**RPS4Y1 (40S ribosomal protein S4) in Bos taurus [A2VE06]**

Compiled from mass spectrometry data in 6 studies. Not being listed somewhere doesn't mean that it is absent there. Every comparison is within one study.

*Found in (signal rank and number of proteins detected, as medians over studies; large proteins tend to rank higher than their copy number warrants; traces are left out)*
* myoblasts — #80 of 4800 (1 study)
* MDBK cells — #100 of 3100 (1 study)
* MDBK cells (Bos taurus with Caprine alphaherpesvirus 1) — #110 of 3100 (1 study)
* granulosa cells — #150 of 4100 (1 study)
* blastocyst — #350 of 2200 (2 studies, 200 to 500)
* 4-6 cell embryo — #1000 of 1600 (1 study)

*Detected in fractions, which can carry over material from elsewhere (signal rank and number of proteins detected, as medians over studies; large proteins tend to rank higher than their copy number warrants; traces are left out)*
* lens cortex, insoluble fraction — #230 of 1200 (1 study)

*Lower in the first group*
* conventional differentiation medium vs undifferentiated myoblasts in myoblast medium — primary bovine myoblast lines derived from skeletal muscle and expanded in culture — 1.9-fold (n=2)

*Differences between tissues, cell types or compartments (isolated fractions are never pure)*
* outer cortex region 1 vs outer cortex region 2 — insoluble fraction of lens cortex fiber cells from bovine lenses — 2.2-fold higher (n=4)